**Exocyst complex component 1 (sec-3), Caenorhabditis elegans [Q20678]**

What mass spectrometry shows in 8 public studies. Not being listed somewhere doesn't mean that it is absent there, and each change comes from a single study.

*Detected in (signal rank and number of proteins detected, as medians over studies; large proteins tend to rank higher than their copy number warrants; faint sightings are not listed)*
- young adult	no. 2900 of 5200 (2 studies)
- whole organism	no. 3200 of 5200 (2 studies, 2900 to 3500)
- whole animal	no. 3800 of 5500 (2 studies, 3400 to 4200)

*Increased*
- insoluble protein aggregates from Caenorhabditis elegans; day 6 vs day 0, wild type: 1.6× (n=3)

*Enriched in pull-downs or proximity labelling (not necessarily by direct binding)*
- streptavidin pull-downs from Caenorhabditis elegans worms; UFD-3 TurboID pull-down vs no TurboID control: 5.1× (n=3)
- antiserum co-immunoprecipitations from lysate of mixed-stage Caenorhabditis elegans worms; Sip1 pull-down vs pre-immune serum control, at 20 °C: 2.9× (n=3)
- antiserum co-immunoprecipitations from lysate of mixed-stage Caenorhabditis elegans worms; Hsp16.2 pull-down vs pre-immune serum control, at 20 °C: 3.9× (n=3)